## Neurospora crassa NCU03366 (G2/M phase checkpoint control protein Sum2)

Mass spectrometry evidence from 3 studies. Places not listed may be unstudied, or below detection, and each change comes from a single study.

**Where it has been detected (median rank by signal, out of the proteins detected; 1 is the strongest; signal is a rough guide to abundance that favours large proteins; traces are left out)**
  conidia [rank 720 of 3600 (1 study)]
  cultured cells [rank 1100 of 3200 (2 studies, 870 to 1300)]
  mycelium [rank 1400 of 3600 (1 study)]